Title: Arabidopsis thaliana Transducin/WD40 repeat-like superfamily protein (At2g18900)

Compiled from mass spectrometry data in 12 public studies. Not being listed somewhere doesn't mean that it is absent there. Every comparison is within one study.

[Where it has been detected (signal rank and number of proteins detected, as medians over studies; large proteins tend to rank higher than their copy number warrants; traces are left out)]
- mature pollen | #1800 of 3700 (1 study)
- cultured cells | #2800 of 5100 (2 studies, 2100 to 3600)
- cell suspension culture | #3300 of 4800 (1 study)
- seedling | #3600 of 5800 (3 studies, 2600 to 3700)
- whole plant | #5200 of 8500 (2 studies, 4500 to 5800)
- seed | #5100 of 7800 (1 study)

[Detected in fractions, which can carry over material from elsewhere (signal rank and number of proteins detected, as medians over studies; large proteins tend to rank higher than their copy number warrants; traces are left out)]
- inflorescence, nuclei-enriched extract | #580 of 3200 (1 study)

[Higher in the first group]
- phosphate vs phosphate-starved — Arabidopsis thaliana suspension cell cultures — 2.8× (n=4)
- phosphite vs phosphate-starved — Arabidopsis thaliana suspension cell cultures — 2.2× (n=4)
- imbibed (48 h) vs after-ripened seeds, monosomal fraction — seeds of Arabidopsis thaliana accession Col-0 — 4.4× (n=3)
- imbibed (48 h) vs freshly harvested seeds, polysomal fraction — seeds of Arabidopsis thaliana accession Col-0 — 4.7× (n=3)
- imbibed (48 h) vs after-ripened seeds, monosomal fraction — seeds of Arabidopsis thaliana accession Cvi-0 — 3.3× (n=3)
- nitrogen starvation vs control with nitrogen — Arabidopsis thaliana Col-0 plants — 3.3× (n=4)

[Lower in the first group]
- Cvi-0 vs Col-0, imbibed seeds, monosomal fraction — seeds of Arabidopsis thaliana accession Cvi-0 vs seeds of Arabidopsis thaliana accession Col-0 — 3.2× (n=3)
- Cvi-0 vs Col-0, imbibed seeds, polysomal fraction — seeds of Arabidopsis thaliana accession Cvi-0 vs seeds of Arabidopsis thaliana accession Col-0 — 3× (n=3)
- light-grown vs dark-grown — Arabidopsis thaliana cell suspension cultures — 2.2× (n=4)